# Sus scrofa ADAM9 – ADAM metallopeptidase domain 9

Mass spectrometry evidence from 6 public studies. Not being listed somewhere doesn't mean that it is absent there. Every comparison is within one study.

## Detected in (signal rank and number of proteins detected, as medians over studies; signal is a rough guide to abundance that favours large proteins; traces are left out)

• anterior pituitary cells  rank 630 of 6400 (1 study)
• granulosa cells  rank 1400 of 4300 (1 study)
• pancreatic ductal organoids  rank 3000 of 8300 (1 study)
• lung  rank 2600 of 6100 (1 study)
• pancreas  rank 3700 of 6900 (1 study)
• pituitary gland  rank 4000 of 6400 (1 study)